Felis catus ATG3 Ubiquitin-like-conjugating enzyme ATG3

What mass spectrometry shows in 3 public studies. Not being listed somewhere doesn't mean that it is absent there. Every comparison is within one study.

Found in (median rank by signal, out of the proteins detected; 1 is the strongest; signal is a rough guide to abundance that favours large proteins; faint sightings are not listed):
blood serum | no. 370 of 1600 (1 study)
connective tissue | no. 790 of 1800 (1 study)
oocytes | no. 1200 of 3200 (1 study)